Uncharacterized protein C1393.12 (SPCC1393.12), Schizosaccharomyces pombe [O94724]

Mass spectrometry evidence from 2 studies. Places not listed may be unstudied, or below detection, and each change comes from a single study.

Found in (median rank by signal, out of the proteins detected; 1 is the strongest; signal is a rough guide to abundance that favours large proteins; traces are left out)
cultured cells — no. 1500 of 3600 (1 study)

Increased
phosphate-free medium for 4 h vs before starvation [Schizosaccharomyces pombe whole-cell lysates]: 3.4×
phosphate-free medium for 8 h vs before starvation [Schizosaccharomyces pombe whole-cell lysates]: 7.7×
phosphate-free medium for 12 h vs before starvation [Schizosaccharomyces pombe whole-cell lysates]: 9.4×
phosphate-free medium for 24 h vs before starvation [Schizosaccharomyces pombe whole-cell lysates]: 13×